PEAK1 (Inactive tyrosine-protein kinase PEAK1), Homo sapiens [Q9H792] (entries 1 to 224 of 448)

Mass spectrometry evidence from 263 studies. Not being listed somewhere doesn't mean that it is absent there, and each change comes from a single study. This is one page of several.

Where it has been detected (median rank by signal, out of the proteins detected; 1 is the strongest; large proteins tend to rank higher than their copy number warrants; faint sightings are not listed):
testis; no. 110 of 2000 (1 study)
tumor interstitial fluid; no. 440 of 2200 (1 study)
mesangial cells; no. 780 of 6800 (1 study)
mesenchymal stem cells; no. 860 of 6900 (2 studies, 800 to 930)
HFFF2 cells; no. 1100 of 6700 (1 study)
MRC-5 cells; no. 1000 of 5900 (1 study)
fibroblasts (Homo sapiens with Murine respirovirus); no. 1200 of 7300 (1 study)
MRC-5 cells (Homo sapiens with Simian adenovirus Y25 with Severe acute respiratory syndrome coronavirus 2); no. 1100 of 5900 (1 study)
ARPE-19 cells; no. 1400 of 8300 (1 study)
anterior lens capsule; no. 1300 of 5500 (1 study)
valve interstitial cells; no. 1600 of 7600 (1 study)
coronary artery smooth muscle cells; no. 1200 of 3800 (1 study)
osteoblasts; no. 1600 of 7100 (1 study)
TIG-3 cells; no. 1600 of 6700 (1 study)
HFFF-TERT fibroblasts (Homo sapiens with Human betaherpesvirus 5); no. 1700 of 7000 (2 studies, 700 to 2700)
fibroblasts (Homo sapiens with Human betaherpesvirus 5); no. 1700 of 6900 (1 study)
HFFF2 cells (Homo sapiens with Human betaherpesvirus 5); no. 1800 of 6800 (1 study)
HFFF-TERT fibroblasts; no. 1900 of 6900 (2 studies, 700 to 3000)
synovial fibroblasts; no. 1800 of 6000 (1 study)
HFFF-TERT fibroblasts (Homo sapiens with Vaccinia virus); no. 1900 of 6900 (2 studies, 700 to 3200)
iPSC-derived retinal pigment epithelium; no. 2000 of 7600 (1 study)
skin fibroblasts; no. 1600 of 4300 (6 studies, 1400 to 2600)
foreskin fibroblasts; no. 2100 of 7200 (1 study)
lentoid bodies; no. 2400 of 8700 (1 study)
dermal fibroblasts; no. 2000 of 5800 (7 studies, 1400 to 4300)
1BR3-hTERT cells; no. 2300 of 7400 (1 study)
fibroblasts; no. 2300 of 7000 (4 studies, 1200 to 2900)
germinal vesicle oocytes; no. 2100 of 6000 (1 study)
2-cell embryo; no. 2200 of 6100 (1 study)
bone marrow mesenchymal stem cells; no. 2100 of 5500 (2 studies, 1800 to 2400)
BT-549 cells; no. 2500 of 7500 (1 study)
D283 Med cells; no. 3000 of 9600 (1 study)
bone marrow mesenchymal stromal cells; no. 2100 of 4800 (2 studies, 1900 to 2400)
osteosarcoma cells; no. 2600 of 7100 (1 study)
placental villi; no. 1800 of 3200 (1 study)
blastocyst; no. 2400 of 5800 (1 study)
aortic smooth muscle cells; no. 2300 of 5300 (1 study)
hepatic stellate cells; no. 2600 of 6400 (1 study)
1321N1 cells; no. 3400 of 11000 (1 study)
dermal microvascular endothelial cells; no. 2700 of 6500 (1 study)
synovial membrane; no. 2800 of 7000 (1 study)
SCC13 cells; no. 2200 of 4400 (1 study)
SK-MEL-28 cells; no. 3500 of 11000 (1 study)
dental pulp stem cells; no. 2200 of 4400 (1 study)
kidney tubular epithelial cells; no. 3300 of 9200 (1 study)
dermal lymphatic endothelial cells; no. 2400 of 4600 (1 study)
myotubes; no. 2400 of 4800 (1 study)
prefrontal cortex; no. 3200 of 8500 (1 study)
HFF-1 cells; no. 2900 of 7200 (2 studies, 2300 to 3600)
heart left ventricle; no. 2900 of 6800 (2 studies, 2400 to 3400)
MDA-MB-231 cells; no. 3500 of 9300 (4 studies, 1400 to 4900)
iPSC-derived astrocytes (Homo sapiens with JC polyomavirus); no. 3100 of 7600 (1 study)
astrocytes; no. 2700 of 5600 (1 study)
cerebral cortex; no. 2700 of 5500 (1 study)
HLE-B3 cells; no. 2600 of 4600 (1 study)
KBM-7 cells; no. 3300 of 7500 (1 study)
cholangiocytes; no. 3300 of 7500 (1 study)
meibomian gland carcinoma cells; no. 2400 of 3800 (1 study)
HMC3 cells; no. 3500 of 8100 (2 studies, 3400 to 3600)
cultured adipocytes; no. 3000 of 6000 (1 study)
lymphoma cell lines; no. 3800 of 9100 (1 study)
pancreatic tumor; no. 3600 of 8200 (2 studies, 3200 to 4000)
giant cell tumor of bone cells; no. 3300 of 7000 (1 study)
ERα-CALUX cells; no. 2700 of 4700 (1 study)
Hs 578T cells; no. 3000 of 5600 (2 studies, 2900 to 3100)
HT-1080 cells; no. 3800 of 8500 (2 studies, 3500 to 4100)
astrocytes (Homo sapiens with Severe acute respiratory syndrome coronavirus 2); no. 3100 of 5600 (1 study)
MEL202 R625G-DEG cells; no. 3700 of 7900 (1 study)
gingival fibroblasts (Homo sapiens with Human alphaherpesvirus 1); no. 3000 of 5200 (1 study)
iPSC-derived endothelial cells; no. 3500 of 6700 (1 study)
soleus muscle; no. 3200 of 5800 (1 study)
pleura; no. 3200 of 5500 (1 study)
liver sinusoidal endothelial cells; no. 3600 of 6800 (1 study)
embryoid bodies; no. 3700 of 7200 (1 study)
thoracic aorta; no. 3600 of 6800 (1 study)
liver; no. 3500 of 6300 (2 studies, 1800 to 5200)
iPSC-derived macrophages; no. 4200 of 9100 (1 study)
liver spheroids; no. 3400 of 5900 (1 study)
EA.hy926 cells; no. 3900 of 7900 (2 studies, 3800 to 3900)
A375 cells; no. 3800 of 7600 (2 studies, 2300 to 5400)
astrocytes (Homo sapiens with Human immunodeficiency virus 1 with Severe acute respiratory syndrome coronavirus 2); no. 3300 of 5600 (1 study)
lung; no. 4000 of 8300 (2 studies, 3900 to 4100)
aortic endothelial cells; no. 3500 of 6100 (2 studies, 1500 to 5400)
hTERT RPE-1 cells; no. 3900 of 7800 (2 studies, 3100 to 4800)
HFF-1 cells (Homo sapiens with Human betaherpesvirus 5); no. 3200 of 5100 (1 study)
HUVEC; no. 3900 of 7500 (4 studies, 3300 to 5500)
BJ-5ta cells; no. 3600 of 6400 (1 study)
lung microvascular endothelial cells; no. 3100 of 4600 (1 study)
renal proximal tubular epithelial cells; no. 3700 of 6400 (1 study)
dentate gyrus; no. 3200 of 4900 (1 study)
MDA-MB-468 cells; no. 4800 of 11000 (1 study)
glioblastoma cells; no. 3900 of 7200 (3 studies, 3200 to 4300)
fibroblasts (Homo sapiens with human cytomegalovirus); no. 3800 of 6600 (1 study)
HFFF-TERT fibroblasts (Homo sapiens with human cytomegalovirus); no. 3600 of 5800 (1 study)
stem cell-derived cerebral organoids; no. 3600 of 5600 (1 study)
embryonic stem cells; no. 4600 of 9300 (2 studies, 3800 to 5500)
LM2 cells; no. 4100 of 7400 (1 study)
pelvis bone marrow; no. 3600 of 5500 (1 study)
HT-29 cells; no. 4700 of 9100 (3 studies, 3200 to 6700)
interventricular septum; no. 3700 of 5400 (1 study)
Huh7 cells; no. 4900 of 9800 (3 studies, 4700 to 5100)
LPS141 cells; no. 4000 of 6600 (1 study)
myocardium; no. 3900 of 6000 (1 study)
retinal pigment epithelium; no. 4200 of 7100 (1 study)
DKFZ-BT66 cells; no. 3800 of 5700 (1 study)
lung endothelial cells; no. 4600 of 8500 (1 study)
glioma stem cells; no. 4600 of 8500 (2 studies, 4600 to 4700)
granulosa cells; no. 3800 of 5700 (1 study)
cancer cell lines; no. 4300 of 7300 (1 study)
HEK293T cells; no. 4400 of 7400 (6 studies, 3200 to 5600)
tumor; no. 4000 of 6200 (1 study)
left ventricle; no. 4200 of 6700 (2 studies, 3900 to 4600)
SUM159PT cells; no. 4200 of 6800 (2 studies, 4200 to 4300)
liver endothelial cells; no. 4700 of 8400 (1 study)
SH-SY5Y cells; no. 4900 of 9000 (6 studies, 1300 to 6500)
HAP1 cells; no. 4800 of 8600 (3 studies, 3600 to 5900)
BT-20 cells; no. 4700 of 8100 (1 study)
umbilical vein endothelial cells; no. 4300 of 6500 (1 study)
A549 cells (Homo sapiens with Influenza A virus); no. 5000 of 8800 (2 studies, 4200 to 5700)
COR-L24 cells; no. 4900 of 8500 (1 study)
U2OS cells; no. 4700 of 7800 (6 studies, 2600 to 5700)
cardiac endothelial cells; no. 4900 of 8400 (1 study)
PANC-1 cells; no. 4900 of 8400 (1 study)
RC-K8 cells; no. 4800 of 7800 (1 study)
kidney endothelial cells; no. 5000 of 8500 (1 study)
blood outgrowth endothelial cells; no. 5000 of 8300 (1 study)
HEK293 cells; no. 4900 of 8200 (7 studies, 3800 to 5500)
Ewing sarcoma cells; no. 4700 of 7300 (1 study)
RKO cells; no. 4600 of 7000 (1 study)
K029A cells; no. 4500 of 6600 (1 study)
Jurkat cells; no. 5100 of 8400 (2 studies, 4200 to 6000)
HCT116 cells; no. 5100 of 8300 (6 studies, 2800 to 5500)
pericytes; no. 4500 of 6500 (1 study)
U251 cells; no. 4600 of 6600 (2 studies, 3700 to 5500)
endothelial colony forming cells; no. 5200 of 8300 (1 study)
induced pluripotent stem cells; no. 5000 of 7700 (5 studies, 3600 to 5300)
KCNR cells; no. 5300 of 8700 (1 study)
Huh7 cells (Homo sapiens with Severe acute respiratory syndrome coronavirus 2); no. 5000 of 7600 (1 study)
brain endothelial cells; no. 5300 of 8500 (1 study)
iPSC-derived cardiomyocytes; no. 6000 of 11000 (1 study)
colorectal tumor; no. 5700 of 10000 (1 study)
breast; no. 4900 of 7300 (1 study)
NCI-H929 cells; no. 5300 of 8500 (1 study)
LS180 cells; no. 6000 of 11000 (1 study)
293T cells; no. 5000 of 7600 (1 study)
Mast97 cells; no. 5400 of 8700 (1 study)
293T cells (Homo sapiens with Severe acute respiratory syndrome coronavirus 2); no. 5100 of 7600 (1 study)
Flp-In T-REx 293 cells; no. 5400 of 8300 (1 study)
renal proximal tubular epithelial cells (Homo sapiens with BK polyomavirus); no. 5200 of 7500 (1 study)
JJN-3 cells; no. 5600 of 8400 (1 study)
A549 cells; no. 5700 of 8700 (4 studies, 4300 to 6600)
PC-3 cells; no. 6000 of 9000 (1 study)
MAST109 cells; no. 6000 of 8700 (1 study)
Merkel cell carcinoma xenograft tumor (Homo sapiens with Mus musculus); no. 7100 of 11000 (1 study)

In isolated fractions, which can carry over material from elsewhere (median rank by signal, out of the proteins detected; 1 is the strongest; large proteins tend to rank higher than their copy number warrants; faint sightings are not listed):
JEG-3 cells, extracellular vesicles; no. 220 of 1600 (1 study)
T47D cells, mitochondria; no. 480 of 2100 (1 study)
MDA-MB-231 cells, mitochondria; no. 540 of 2100 (1 study)
fibroblasts, organelles (Homo sapiens with Murine respirovirus); no. 1300 of 6700 (1 study)
fibroblasts, nucleus (Homo sapiens with Murine respirovirus); no. 1400 of 6600 (1 study)
fibroblasts, nucleus; no. 1400 of 6600 (1 study)
fibroblasts, organelles; no. 1600 of 6700 (1 study)

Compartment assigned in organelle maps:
nucleus (UniProt gives cytoplasm and cytoskeleton); U2OS cells, NCI-H1975 cells
cytosol, including cytoskeleton; HCC827 cells

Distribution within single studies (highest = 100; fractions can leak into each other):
thyroid cancer cells 100, bone cancer cell lines 61, central nervous system cancer cell lines 59, ovary cancer cell lines 58, down to prostate cancer cell lines 18
MDA-MB-157 cells 100, HCC38 cells 31, MCF7 cells 30, BT-20 cells 30, down to T47D cells 17
HCC1599 cells 100, MDA-MB-468 cells 62, BT-549 cells 60, HCC1937 cells 57, down to MDA-MB-453 cells 42
foreskin fibroblasts 100, induced pluripotent stem cells 40, embryoid bodies 39
HT-29 cells 100, induced pluripotent stem cells 72, RKO cells 48
foreskin fibroblasts 100, embryonic stem cells 42, embryoid bodies 41
foreskin fibroblasts 100, embryoid bodies 48, embryonic stem cells 40
MHH-CALL-4 cells 100, MHH-CALL-2 cells 70, KARPAS-45 cells 67, TALL-104 cells 66, down to SUP-B15 cells 29
HUVEC 100, iPSC-derived endothelial cells 93, induced pluripotent stem cells 25
RPE1 cells 100, U2OS cells 96, HEK293T cells 50, HCT116 cells 44

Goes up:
thalidomide-degrader-resistant vs parental, in human A1847 ovarian cancer cells: quantified only in Thal-resistant (n=4)
osteogenic induction for 14 days vs growth medium (day 0), control shRNA cells, in human ASC/TERT1 adipose-derived mesenchymal stem cells carrying a control shRNA vector: 1.7× (n=3)
covalent PIN1 inhibitor CL71 vs DMSO, in cultured human cells: 1.3× (n=2)
orthochromatic stage vs polychromatophilic stage, in FACS-sorted erythroid cells from in vitro differentiation of human CD34+ hematopoietic stem and progenitor cells: 2.4× (n=4)
HSV-1 RF (3 h) vs mock, in nuclear fraction of primary human foreskin fibroblasts: 1.7× (n=3)
ATP5F1B knockout vs wild type, in human HEK293 cells: 1.6× (n=3)
MLN4924 (2 µM, 24 h) vs DMSO, in human HEK293T cells: 1.7× (n=3)
chronic heat stress 39 °C for 1 day vs 37 °C, wild type, in human HEK293T cells: 1.5× (n=3)
pro-fibrotic conditions (no bFGF, higher seeding density) vs control (bFGF), in decellularized extracellular matrix deposited by iPSC-derived cardiac fibroblasts: 3.5× (n=3)
day 60 vs day 5 of maturation, cTnC D65A mutant, in human iPSC-derived cardiomyocytes: 3.3× (n=3)
iPSC-derived endothelial cells (day 21) vs undifferentiated iPSCs, in human iPSC-derived endothelial cells vs human induced pluripotent stem cells: 3.8× (n=3)
day 5 vs day 0 of doxycycline-induced NGN3 differentiation, in human NGN3-inducible iPSC-derived neurons (NGN3m line) differentiated in culture: quantified only in Day 5 (n=3)
day 5 vs day 3 of doxycycline-induced NGN3 differentiation, in human NGN3-inducible iPSC-derived neurons (NGN3m line) differentiated in culture: quantified only in Day 5 (n=3)
STARD7 shRNA knockdown vs control shRNA, in human MCF7 breast cancer cells: 1.8× (n=3)
RMC-7977 (168 h) vs DMSO, in human PANC-1 pancreatic cancer cells: 1.6× (n=3)
ZNF217 knockout vs wild type, in human RC-K8 lymphoma cell clones: 1.5× (n=4)
500 nM decitabine vs untreated, in human SKOV3-IP1 ovarian cancer cells: 1.9× (n=3)
MZ1-resistant vs parental, in human SUM159 breast cancer cells: quantified only in MZ1-resistant (n=4)
SW620 vs SW480 cells, in human SW620 colorectal adenocarcinoma cells vs human SW480 colorectal adenocarcinoma cells: 1.4× (n=3)
Sertoli cell only syndrome vs obstructive azoospermia with normal spermatogenesis, in formalin-fixed paraffin-embedded testis biopsies from men with azoospermia: 2.4× (n=9)
40 nM bis-HTE-dd-cGAMP for 18 h vs untreated, in human THP-1 monocytic cells: 1.8× (n=4)
2% DMSO vs N2B27 medium without DMSO, in human naive pluripotent stem cells differentiated in 2D culture toward trophectoderm: 1.7×

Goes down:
adrenocortical tumour vs normal adrenal tissue, in adrenal gland tissue from children: 1.6× (n=32)
SARS-CoV-2 infection vs mock, in primary human brain astrocytes cultured from healthy cortical tissue: 1.3× (n=3)
HIV-1 and SARS-CoV-2 co-infection vs mock, in primary human brain astrocytes cultured from healthy cortical tissue: 1.5× (n=3)
triple-negative breast tumor vs matched adjacent non-tumor tissue, in surgically resected breast tissue from patients with triple-negative breast cancer: 1.5× (n=9)
cortical organoids (IDMA medium) vs undifferentiated iPSCs, in 10-week cortical organoids differentiated from human induced pluripotent stem cells vs human induced pluripotent stem cells (UCLiOO017-A-1 line): quantified only in iPSC (n=3)
conversion into adipocyte-like cells vs non-converted fibroblasts, in normal human dermal fibroblasts cultured in vitro: 10× (n=6)
rosiglitazone vs solvent control, in adipocytes differentiated in culture from stromal vascular fraction cells of human subcutaneous adipose tissue: 2× (n=7)
BRG1 knockout after 8 months vs early time point, in human HCT116 colorectal cancer cells: 2.8× (n=2)
miR-34a vs negative control siRNA, in human HEK293T cells: 1.3× (n=5)
abasic-modified miR-34a vs negative control siRNA, in human HEK293T cells: 1.4× (n=5)
HCMV infection (48 h) vs mock, in wild-type cells, in human HFF-1 foreskin fibroblasts: 1.6× (n=4)
HCMV infection (72 h) vs mock, in wild-type cells, in human HFF-1 foreskin fibroblasts: 2× (n=4)
HCMV infection (48 h) vs mock, in ZAP knockout cells, in human HFF-1 foreskin fibroblasts: 1.6× (n=4)
HCMV infection (72 h) vs mock, in ZAP knockout cells, in human HFF-1 foreskin fibroblasts: 1.9× (n=4)
Torin2 (24 h) vs DMSO, in human HMC3 microglial cells: 1.6× (n=3)
Ngn2-induced neurons (18 days) vs hiPSCs, in human hiPSC-derived Ngn2-induced neurons vs human hiPSCs: 3.4× (n=2)
day 8 vs day 0 of neuronal differentiation, in H9 human embryonic stem cells differentiating into induced neurons by NGN2 induction: 1.4× (n=2)
day 10 vs day 0 of neuronal differentiation, in H9 human embryonic stem cells differentiating into induced neurons by NGN2 induction: 1.4× (n=2)
day 12 vs day 0 of neuronal differentiation, in H9 human embryonic stem cells differentiating into induced neurons by NGN2 induction: 1.5× (n=2)
ATG12 knockout vs wild type, in human H9 embryonic stem cell-derived induced neurons at day 20 of differentiation: 1.4× (n=4)
day 14 of neuronal induction vs undifferentiated iPSCs, in human iPSC-derived cells carrying doxycycline-inducible NGN2, cultured feeder-free: 1.5× (n=3)
iPSC 201B7 vs parental dermal fibroblasts, in human induced pluripotent stem cells 201B7 vs human dermal fibroblasts HDF1388 in culture: 4.2× (n=3)
JC polyomavirus infection (day 14) vs mock infection, in small extracellular vesicles from the supernatant of human iPSC-derived astrocytes: 1.6× (n=4)
JC polyomavirus infection (day 21) vs mock infection, in small extracellular vesicles from the supernatant of human iPSC-derived astrocytes: 1.6× (n=4)
day 3 of neuronal differentiation vs undifferentiated iPSCs, in human KOLF2.1J iPSCs differentiated into neurons in culture: 2.6× (n=5)
day 28 of neuronal differentiation vs undifferentiated iPSCs, in human KOLF2.1J iPSCs differentiated into neurons in culture: 2.2× (n=5)
day 4 of differentiation vs day 0 iPSCs, in human Ff-I01 iPSCs differentiated into hepatocyte-like cells in 2D culture: 3.6× (n=2)
day 7 of differentiation vs day 0 iPSCs, in human Ff-I01 iPSCs differentiated into hepatocyte-like cells in 2D culture: 2.9× (n=3)
day 9 of differentiation vs day 0 iPSCs, in human Ff-I01 iPSCs differentiated into hepatocyte-like cells in 2D culture: 2.8× (n=3)